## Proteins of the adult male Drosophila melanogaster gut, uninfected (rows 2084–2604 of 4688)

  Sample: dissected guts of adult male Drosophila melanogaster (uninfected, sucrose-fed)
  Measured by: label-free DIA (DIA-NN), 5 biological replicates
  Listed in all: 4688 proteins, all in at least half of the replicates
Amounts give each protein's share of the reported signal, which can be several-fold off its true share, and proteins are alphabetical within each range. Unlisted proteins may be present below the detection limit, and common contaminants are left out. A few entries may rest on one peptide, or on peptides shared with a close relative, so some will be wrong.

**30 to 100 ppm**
symbol	name
10737	Uncharacterized protein, isoform T
aay	Phosphoserine phosphatase
Acat2	Uncharacterized protein
Acer	Angiotensin-converting enzyme-related protein
Acsx1L	Acyl-CoA synthetase X1 L
Adck5	AarF domain containing kinase 5, isoform A
AdSL	Adenylosuccinate lyase
AGO1	Argonaute-1, isoform A
AGO2	Protein argonaute-2
Agxt	Alanine--glyoxylate aminotransferase
Ak1	Adenylate kinase 1
Akt	RAC serine/threonine-protein kinase
Alg-2	Apoptosis-linked gene-2
Alg2	Alpha-1,3/1,6-mannosyltransferase ALG2
Alg7	UDP-N-acetylglucosamine--dolichyl-phosphate N-acetylglucosaminephosphotransferase
Alg9	Alpha-1,2-mannosyltransferase Alg9
Alp5	Alkaline phosphatase
alph	Alphabet, isoform E
alpha-Cat	Catenin alpha
Amacr	Alpha-methylacyl-CoA racemase, isoform A
anon-WO0118547.91	SD04973p
anon-WO0140519.201	LD40944p
anon-WO0172774.118	LD21662p
anon-WO0242455.53	Uncharacterized protein, isoform D
Arl1	ADP-ribosylation factor-like protein 1
Arlr	Endoribonuclease Arlr
arm	Armadillo segment polarity protein
Arpc5	Actin-related protein 2/3 complex subunit 5
Art1	Arginine methyltransferase 1
AspRS-m	Aspartyl-tRNA synthetase, mitochondrial, isoform D
Atg18a	WD repeat domain phosphoinositide-interacting protein 2
ATP8A	Phospholipid-transporting ATPase
baf	Barrier-to-autointegration factor
bark	Protein bark beetle
BcDNA.LD23634	BcDNA.LD23634
BcDNA:HL07910	RNA helicase
BcDNA:LP05863	LP05863p
BcDNA:RE20991	Galectin
BcDNA:RE63412	E2 ubiquitin-conjugating enzyme
beg	Probable malonyl-CoA-acyl carrier protein transacylase, mitochondrial
bero	UPAR/Ly6 domain-containing protein bero
Bet5	Trafficking protein particle complex subunit
beta-PheRS	Phenylalanine--tRNA ligase beta subunit
BG:DS00797.2	Glucose-6-phosphate 1-epimerase
BG:DS04929.1	Anoctamin
BicD	Protein bicaudal D
bif	Bifocal, isoform F
BP1077	HDC03337
brm	ATP-dependent helicase brm
bur	GMP synthase (glutamine-hydrolyzing)
Caf1-55	Chromatin assembly factor 1 p55 subunit
CanA-14F	Serine/threonine-protein phosphatase 2B catalytic subunit 3
Cbs	Cystathionine beta-synthase
Ccdc56	Cytochrome c oxidase assembly factor 3, mitochondrial
Cdc5	Cell division cycle 5, isoform A
cdi	Center divider, isoform A
Ced-12	Ced-12
CG10038	FAM172 family protein homolog CG10038
CG11005	LD44221p
CG11334	Methylthioribose-1-phosphate isomerase
CG12084	Protein zer-1 homolog
CG1218	Histone PARylation factor 1-like
cg12288	RRM domain-containing protein
CG12466	MIP01391p
CG12825-RA	IP04228p
cg1316	RE70333p
cg15011	LD05244p
CG15774	FI04818p
CG1598	ATPase ASNA1 homolog
CG18479	protein-tyrosine-phosphatase
CG2159	GH16843p
CG32689	Uncharacterized protein, isoform H
CG32919	Fatty acyl-CoA reductase
CG32920	RE23139p1
CG33169	Single-pass membrane and coiled-coil domain-containing protein 4 homolog
CG5021	Uncharacterized Golgi apparatus membrane protein-like protein CG5021
CG5033	Ribosome biogenesis protein BOP1 homolog
CG5171-RC	Trehalose 6-phosphate phosphatase
CG5340	LD12611p
CG5822	LP22840p
CG6153	PITH domain-containing protein CG6153
cg7903	Uncharacterized protein, isoform A
CG9338	UPAR/Ly6 domain-containing protein CG9338
Chchd3	Coiled-coil-helix-coiled-coil-helix domain containing 3
cin	Molybdenum cofactor synthesis protein cinnamon
Clamp	Transcription factor Clamp
clone	Large proline-rich protein BAG6
cno	Canoe, isoform E
CNT2	Sodium/nucleoside cotransporter
comt/Nsf2	Vesicle-fusing ATPase 1
Cpsf6	Cleavage and polyadenylation specificity factor subunit 6
Crag	DENN domain-containing protein Crag
CRMP	Collapsin response mediator protein
CROT	Carnitine O-octanoyltransferase, isoform A
crq	Protein croquemort
Cse1	Exportin-2
CSN3	COP9 signalosome complex subunit 3
CSN6	COP9 signalosome complex subunit 6
CT21241	FI21454p1
Ctr1B	Copper transport protein
Cul3	Cullin 3, isoform F
cv-d	Crossveinless d
Cyfip	Cytoplasmic FMR1-interacting protein
Cyp12b2	Probable cytochrome P450 12b2, mitochondrial
Cyp12e1	Probable cytochrome P450 12e1, mitochondrial
Cyp313a4	Probable cytochrome P450 313a4
Cyp4ac1	Probable cytochrome P450 4ac1
Cyp6a18	Probable cytochrome P450 6a18
Cyp9c1	Cytochrome P450 9c1
Cyp9h1	Probable cytochrome P450 9h1
Daao2	D-amino acid oxidase 2, isoform A
Damm	Daydream
Dd	CTD nuclear envelope phosphatase 1 homolog
Der-1	Derlin-1
Dg	Dystroglycan 1
DhpD	Guanine deaminase
dia	Protein diaphanous
Dif	Dorsal-related immunity factor Dif
Dis3	Dis3, isoform A
dj-1beta	Protein dj-1beta
dl	Embryonic polarity protein dorsal
dlp	Dally-like, isoform A
DmelL2	FI01825p
Dmel\CG10333	RNA helicase
Dmel\CG10344	Palmitoyltransferase
Dmel\CG10413	Solute carrier family 12 member 9
Dmel\CG10505	Uncharacterized protein
Dmel\CG10550	Uncharacterized protein, isoform B
Dmel\CG10560	GH11066p
Dmel\CG11162	Fatty acid hydroxylase domain-containing protein
Dmel\CG11396	RE19263p
Dmel\CG11414	RING-type E3 ubiquitin transferase
Dmel\CG11474	Sugar phosphate phosphatase
Dmel\CG11790	GH08893p
Dmel\CG11858	Peptidyl-prolyl cis-trans isomerase
Dmel\CG12321	Proteasome assembly chaperone 2
Dmel\CG12560	IP09231p
Dmel\CG12746	RE23632p
Dmel\CG12935	LD08826p
Dmel\CG12963	Uncharacterized protein, isoform G
Dmel\CG12974	RE38102p
Dmel\CG13323	IP04046p
Dmel\CG13901	Protein DPCD
Dmel\CG13991	Uncharacterized protein
Dmel\CG14196	IP13170p
Dmel\CG14411	FI17948p1
Dmel\CG14606	Uncharacterized protein, isoform C
Dmel\CG14715	Peptidylprolyl isomerase
Dmel\CG14903	Aminoacyl-tRNA hydrolase
Dmel\CG15012	GEO04055p1
Dmel\CG15111	Lysophosphatidylserine lipase ABHD12
Dmel\CG15170	Uncharacterized protein, isoform A
Dmel\CG1582	Putative ATP-dependent RNA helicase DHX57
Dmel\CG16772	FI17342p1
Dmel\CG16826	Uncharacterized protein, isoform A
Dmel\CG17266	Peptidyl-prolyl cis-trans isomerase
Dmel\CG17272	Myosin-2 essential light chain
Dmel\CG17292	GH01208p
Dmel\CG1737	FI19420p1
Dmel\CG17691	2-oxoisovalerate dehydrogenase subunit beta, mitochondrial
Dmel\CG18178	GH03795p
Dmel\CG18327	Uncharacterized protein, isoform A
Dmel\CG18745	LP01847p
Dmel\CG18748	Uncharacterized protein, isoform C
Dmel\CG2059	sn-1-specific diacylglycerol lipase ABHD11
Dmel\CG2063	LP07727p
Dmel\CG2519	LD36006p
Dmel\CG30495	NADP-retinol dehydrogenase
Dmel\CG31195	MIP05539p
Dmel\CG31267	Peptidase S1 domain-containing protein
Dmel\CG31373	Peptide deformylase
Dmel\CG32054	Major facilitator superfamily (MFS) profile domain-containing protein
Dmel\CG32069	Immediate early response 3-interacting protein 1
Dmel\CG3277	Protein kinase domain-containing protein
Dmel\CG3436	U5 small nuclear ribonucleoprotein 40 kDa protein
Dmel\CG3663	Isochorismatase domain-containing protein 1
Dmel\CG3719	EG:132E8.3 protein
Dmel\CG3860	Oxysterol-binding protein
Dmel\CG4239	GH25683p
Dmel\CG42394	HDC12925
Dmel\CG42762	Secreted protein
Dmel\CG4390	S-formylglutathione hydrolase
Dmel\CG4462	IP21853p
Dmel\CG4594	Enoyl-CoA delta isomerase 1, mitochondrial
Dmel\CG46459	Ubiquinol-cytochrome-c reductase complex assembly factor 2
Dmel\CG4806	LD27920p
Dmel\CG4839	cGMP-dependent protein kinase
Dmel\CG5001	FI02090p
Dmel\CG5068	Protein phosphatase methylesterase 1
Dmel\CG5089	GH06435p
Dmel\CG5381	Uncharacterized protein, isoform A
Dmel\CG5577	GH10306p
Dmel\CG5597	GH04238p
Dmel\CG5913	Protein FAM98B
Dmel\CG6225	RE14195p
Dmel\CG6733	N-acyl-aliphatic-L-amino acid amidohydrolase
Dmel\CG6766	Endoplasmic reticulum lectin 1
Dmel\CG6834	FI23918p1
Dmel\CG6878	Reactive oxygen species modulator 1
Dmel\CG7133	DnaJ homolog subfamily B member 9
Dmel\CG7458	FI24011p1
Dmel\CG7737	Uncharacterized protein, isoform B
Dmel\CG7768	Peptidyl-prolyl cis-trans isomerase
Dmel\CG8187	LD35843p
Dmel\CG8199	2-oxoisovalerate dehydrogenase subunit alpha
Dmel\CG8323	RE38146p
Dmel\CG8531	LD27406p
Dmel\CG9084	Phospholipid scramblase
Dmel\CG9171	RE67001p
Dmel\CG9259	IP12580p1
Dmel\CG9360	RH17287p
Dmel\CG9555	Uncharacterized protein, isoform A
Dmel\CG9663	GH24286p
Dme_CG7627	Multidrug resistance protein 5, isoform E
dMPC2	Mitochondrial pyruvate carrier
DPCoAC	Dephosphocoenzyme A carrier, isoform A
dre4	FACT complex subunit spt16
Drip	Aquaporin
DS05899.7	Uncharacterized protein, isoform B
EG:140G11.5	Thioredoxin domain-containing protein 17
EG:8D8.3	EG:8D8.3 protein
EG:BACR7A4.13	EG:BACR7A4.13 protein
Egm	Complex I assembly factor Egm, mitochondrial
Elp2	Elongator complex protein 2
Elp6	Elongator complex protein 6
emb	Exportin-1
EMC10	ER membrane protein complex subunit 10
endos	Endosulfine, isoform A
EP(2)2054	RNA helicase
epsilonCOP	Coatomer subunit epsilon
Ero1L	Ero1-like protein
ERp44	Endoplasmic reticulum protein 44, isoform A
faf	Probable ubiquitin carboxyl-terminal hydrolase FAF
Fam114A	FI01459p
fand	Pre-mRNA-splicing factor syf1 homolog
Fas3	Fasciclin-3
FBgn 33734	LD23856p
Fkbp14	Peptidylprolyl isomerase
flw	Serine/threonine-protein phosphatase beta isoform
for	cGMP-dependent protein kinase, isozyme 2 forms cD4/T1/T3A/T3B
FRG1	Protein FRG1 homolog
fs(1)h	Homeotic protein female sterile
Fs(2)Ket	Importin subunit beta
GAA1	Glycosylphosphatidylinositol anchor attachment 1
Galphai	G protein alpha i subunit
Gdap1	Gdap1, isoform A
Ge-1	Enhancer of mRNA-decapping protein 4 homolog
Ggt-1	Gamma-glutamyl transpeptidase, isoform A
gh06087	Uncharacterized protein, isoform A
GILT1	GILT-like protein 1
GILT2	GILT-like protein 2
Glg1	Golgi complex-localized glycoprotein 1, isoform B
GLS	Glutaminase
GNBP-like	CG12780 protein
Gnpat	Dihydroxyacetone phosphate acyltransferase, isoform C
goe	Protein gone early
Gp150	Gp150, isoform D
Grasp65	Grasp65
Gs1l	Probable pseudouridine-5'-phosphatase
GstO2	Glutathione S transferase O2, isoform A
Gyg	Glycogenin, isoform E
gzl	E3 ubiquitin-protein ligase Godzilla
Hat1	Histone acetyltransferase type B catalytic subunit
heix	UbiA prenyltransferase domain-containing protein 1 homolog
Hexo1	Beta-N-acetylhexosaminidase
HINT1	Histidine triad nucleotide binding protein 1, isoform A
hiro	Retinoid-inducible serine carboxypeptidase
Hml	Hemolectin, isoform A
how	Protein held out wings
Hsc70-1	Heat shock 70 kDa protein cognate 1
Hsc70-2	Heat shock 70 kDa protein cognate 2
hyd	E3 ubiquitin-protein ligase hyd
Ibf1	Insulator binding factor 1, isoform A
Ifrd1	Interferon-related developmental regulator 1
indra	Zinc finger protein indra
Ip259	Ribosome biogenesis protein NSA2 homolog
Iswi	Chromatin-remodeling complex ATPase chain Iswi
jagn	Protein jagunal
Jhbp7	Juvenile hormone binding protein 7
Jon25Bii	Jonah 25Bii, isoform A
Jon65Ai	Jonah 65Aii
Khc-73	Kinesin heavy chain 73, isoform E
Klp31E	Kinesin-like protein at 31E, isoform A
krz	Kurtz arrestin
l(1)10Bb	Protein BUD31 homolog
l(1)G0196	Inositol hexakisphosphate and diphosphoinositol-pentakisphosphate kinase
l(2)k14505	Lethal (2) k14505, isoform A
LBR	Lamin-B receptor
Lipt1	LD05679p
LManIV	Alpha-mannosidase
Lrpprc2	EG:BACN32G11.3 protein
LRR	Leucine-rich repeat, isoform F
Lsm12a	LSM12 homolog A
Lsp1alpha/Lsp1beta	Larval serum protein 1 alpha chain
lva	Protein lava lamp
lwr	Dorsal interacting protein 4
M1BP	LD30467p
MAN1	Inner nuclear membrane protein Man1
MAP1A	Methionine aminopeptidase
mask	Ankyrin repeat and KH domain-containing protein mask
Mayo	Mayo
mbc	Myoblast city, isoform B
mbo	Nuclear pore complex protein Nup88
Mccc2	Probable methylcrotonoyl-CoA carboxylase beta chain, mitochondrial
MCTS1	Malignant T-cell-amplified sequence 1 homolog
me31B	ATP-dependent RNA helicase me31b
mEFTs	Elongation factor Ts, mitochondrial
mfas	FI19380p1
MFS16	Major facilitator superfamily transporter 16, isoform B
Mi-2	Chromodomain-helicase-DNA-binding protein Mi-2 homolog
mIF3	Mitochondrial translation initiation factor 3, isoform C
mip120	Protein lin-54 homolog
mip40	LD06557p
Miro	Mitochondrial Rho GTPase
mle	Dosage compensation regulator mle
mmy	UDP-N-acetylglucosamine diphosphorylase
Mon1	Vacuolar fusion protein MON1 homolog
mon2	Protein MON2 homolog
mora	Cysteine and histidine-rich domain-containing protein morgana
Mpi	Mannose-6-phosphate isomerase
mRpL14	60S ribosomal protein L23
mRpL17	39S ribosomal protein L17, mitochondrial
mRpL24	Large ribosomal subunit protein uL24m
mRpL27	Mitochondrial ribosomal protein L27, isoform A
mRpL30	39S ribosomal protein L30, mitochondrial
mRpL41	Large ribosomal subunit protein mL41
mRpL44	Mitochondrial ribosomal protein L44
mRpL47	Large ribosomal subunit protein uL29m
mRpS11	Mitochondrial ribosomal protein S11
mRpS21	Mitochondrial ribosomal protein S21, isoform A
mRpS22	GH07821p
mRpS25	Small ribosomal subunit protein mS25
mRpS26	Small ribosomal subunit protein mS26
mRpS28	FI07234p
mRpS31	28S ribosomal protein S31, mitochondrial
mRpS9	Mitochondrial ribosomal protein S9
Mst57Da	Accessory gland-specific peptide 57Da
mt:ATPase8	ATP synthase protein 8
mt:CoIII	Cytochrome c oxidase subunit 3
mt:ND5	NADH-ubiquinone oxidoreductase chain 5
mtgo	Miles to go, isoform E
mtm	Phosphatidylinositol-3,5-bisphosphate 3-phosphatase
mub	Mushroom-body expressed, isoform K
Muc11A	Mucin 11A
Mur29B	Mucin related 29B
Mybbp1A	Myb-binding protein 1A
MYPT-75D	LD46604p
Naa40	N-alpha-acetyltransferase 40
Nadsyn	Glutamine-dependent NAD(+) synthetase
Naglu	Alpha-N-acetylglucosaminidase
Nak	Numb-associated kinase, isoform A
NaPi-T	Na[+]-dependent inorganic phosphate cotransporter, isoform A
Naprt	Nicotinate phosphoribosyltransferase
NC2alpha	Negative cofactor 2alpha
nclb	Periodic tryptophan protein 1 homolog
ND-ASHI	NADH dehydrogenase [ubiquinone] 1 beta subcomplex subunit 8, mitochondrial
Neb-cGP	Neb-cGP, isoform A
Nedd4	E3 ubiquitin-protein ligase Nedd-4
Nep1	Neprilysin-1
Nep5	Neprilysin 5, isoform D
Nepl18	Neprilysin-like 18
Nmnat	Nicotinamide-nucleotide adenylyltransferase
Non1	Nucleolar GTP-binding protein 1
Npc1b	NPC intracellular cholesterol transporter 1 homolog 1b
Nrd1	FI23714p1
Ns1	Guanine nucleotide-binding protein-like 3 homolog
Nt5a	5'-nucleotidase domain-containing protein 1
numb	Protein numb
Nup93-1	Nuclear pore complex protein Nup93-1
obe	Obelus
Obp44a	Odorant-binding protein 44a, isoform A
Obp51a	Odorant binding protein c
Otud6	ubiquitinyl hydrolase 1
p47	NSFL1 cofactor p47
p8	RH17958p
Pabp2	Polyadenylate-binding protein 2
Pak	Serine/threonine-protein kinase Pak
PAPLA1	LD21067p
Patr-1	Protein associated with topo II related-1, isoform A
Pbgs	Delta-aminolevulinic acid dehydratase
Pcmt	Protein-L-isoaspartate(D-aspartate) O-methyltransferase
Pdcd4	Programmed cell death protein 4
pdgy	Luciferin 4-monooxygenase
Pdk	[Pyruvate dehydrogenase (acetyl-transferring)] kinase, mitochondrial
Pect	Ethanolamine-phosphate cytidylyltransferase
Pex11c	Peroxin 11c, isoform B
PF1	PHD finger protein 12
Pfdn5	Probable prefoldin subunit 5
Pfdn6	Probable prefoldin subunit 6
Pfrx	6-phosphofructo 2-kinase/fructose 2,6-bisphosphatase long form
Pgant4	N-acetylgalactosaminyltransferase 4
PGRP-LB	Peptidoglycan-recognition protein LB
PIG-T	Phosphatidylinositol glycan anchor biosynthesis class T
pins	LD33695p
Pisd	Phosphatidylserine decarboxylase proenzyme, mitochondrial
pita	Zinc finger protein pita
Plap	Phospholipase A2 activator protein, isoform A
Plc21C	1-phosphatidylinositol 4,5-bisphosphate phosphodiesterase classes I and II
pod1	Coronin
Polr1C	DNA-directed RNA polymerases I and III subunit RPAC1
Polr1F	RNA polymerase I subunit F
PP2C	GM14138p
pr	6-pyruvoyl tetrahydrobiopterin synthase
Pripl4	Uncharacterized protein, isoform C
Prp6	Pre-mRNA-processing factor 6
Prp8	Pre-mRNA processing factor 8
Psi	P-element somatic inhibitor, isoform C
psidin	Phagocyte signaling-impaired protein
Ptp52F	Protein-tyrosine-phosphatase
Pus1	Pseudouridine synthase 1, isoform B
Pus7	Pseudouridylate synthase 7 homolog
Qsox1	Sulfhydryl oxidase
Qsox2	Sulfhydryl oxidase
r	Multifunctional protein r
Rab8	LD44762p
RagC-D	GH16429p
Ranbp16	Ran-binding protein 16
RanBP3	LD02979p
raptor	Raptor, isoform B
ras	Inosine-5'-monophosphate dehydrogenase
Rbp1-like	Rbp1-like, isoform B
ref(2)P	Protein ref(2)P
RfC4	Replication factor C subunit 2
rg	Neurobeachin
rgn	Regeneration, isoform B
RhoGAP18B	Rho GTPase activating protein at 18B, isoform C
RhoGAP68F	Rho GTPase-activating protein 68F
RhoGAP92B	Rho GTPase-activating protein 92B
RIOK1	Serine/threonine-protein kinase RIO1
Rme-8	Receptor mediated endocytosis 8, isoform A
Roe1	GrpE protein homolog, mitochondrial
row	Relative of woc, isoform C
Rpe	Ribulose-phosphate 3-epimerase
RpL24-like	Probable ribosome biogenesis protein RLP24
Rpt4R	AT06668p
Rrp5	rRNA biogenesis protein RRP5
RtcB	RNA-splicing ligase RtcB homolog
Rtf1	RNA polymerase-associated protein Rtf1
S-Lap3	Cytosol aminopeptidase
Sams	S-adenosylmethionine synthase
Sec5	Exocyst complex component 2
SEC61G1/Sec61gamma	Protein transport protein Sec61 gamma-1 subunit
Seipin	Seipin
Sep15	CG7484 protein
Set	Protein SET
Sf3a1	Splicing factor 3A subunit 1
Sf3b2	LD45152p
Sfxn2	Sideroflexin-2
Sgt	LD24721p
Sip1	GH04176p
sip3	E3 ubiquitin-protein ligase HRD1
Sk1	sphingosine kinase
slgA	Proline dehydrogenase 1, mitochondrial
Slh	Protein sly1 homolog
slif	LD37241p
SMAP	FI20236p1
SMC3	Structural maintenance of chromosomes protein
sni	LD36273p
snRNP-U1-70K	U1 small nuclear ribonucleoprotein 70 kDa
SP108	FI06405p
Spg7	Paraplegin, isoform A
Spn28B	Serpin 28B, isoform A
Spn42Dc	Serpin 42Dc, isoform A
Spn43Ab	FI01422p
Spt-I	Serine palmitoyltransferase 1
Src42A	Tyrosine-protein kinase Src42A
Stam	Jak pathway signal transduction adaptor molecule
Stat92E	Signal transducer and transcription activator
Strump	WASH complex subunit homolog 5
STUB1	RING-type E3 ubiquitin transferase
Surf6	Surfeit locus protein 6 homolog
sw	Cytoplasmic dynein 1 intermediate chain
Swip-1	EF-hand domain-containing protein D2 homolog
swm	Zinc finger protein swm
sws	Neuropathy target esterase sws
Syf2	Pre-mRNA-splicing factor Syf2
Taf2	Transcription initiation factor TFIID subunit 2
Tailor	Terminal uridylyltransferase Tailor
Tango2	Transport and Golgi organization protein 2
Taz	Tafazzin
Tcs5	Non-specific serine/threonine protein kinase
Tdc1	FI02861p
Tep2	CD109 antigen
TfIIFalpha	General transcription factor IIF subunit 1
Tig	Tiggrin
Tim17b	Translocase of the inner mitochondrial membrane 17b, isoform A
Tim8	Mitochondrial import inner membrane translocase subunit Tim8
tmn	RE20510p
Tnpo-SR	Transportin-3
TORIP	LD31235p
TotA	Protein Turandot A
Tpr2	Tetratricopeptide repeat protein 2
Trpml	SD02261p
TrpRS-m	Tryptophan--tRNA ligase
Trs23	Trafficking protein particle complex subunit
Tsp42Eq	FI23944p1
Tsr1	Pre-rRNA-processing protein TSR1 homolog
Ttc7	Tetratricopeptide repeat domain 7, isoform A
tud	Protein tudor
twf	Twinfilin
tws	Protein phosphatase PP2A 55 kDa regulatory subunit
U2af38	Splicing factor U2af 38 kDa subunit
U3-55K	LD17611p
Uba5	Ubiquitin-like modifier-activating enzyme 5
UbcE2H	Ubiquitin-conjugating enzyme E2 H
Ublcp1	Ubiquitin-like domain-containing CTD phosphatase 1
Ubqn	Ubiquilin-like protein
Ubr1	E3 ubiquitin-protein ligase UBR1
Ude	Uracil-DNA degrading factor, isoform B
Ufm1	Ubiquitin-fold modifier 1
Ugt302E1	UDP-glucuronosyltransferase
Ugt305A1	UDP-glycosyltransferase family 305 member A1, isoform A
unc-45	FI21225p1
Urod	Uroporphyrinogen decarboxylase
Vamp7	Vesicle-associated membrane protein 7
Vps20	Vacuolar protein sorting 20, isoform A
Vps45	Vacuolar protein sorting-associated protein 45
x16	Serine/arginine-rich splicing factor x16
ytr	U4/U6.U5 small nuclear ribonucleoprotein 27 kDa protein
zetaCOP	Coatomer subunit zeta
Zip48C	CG13189 protein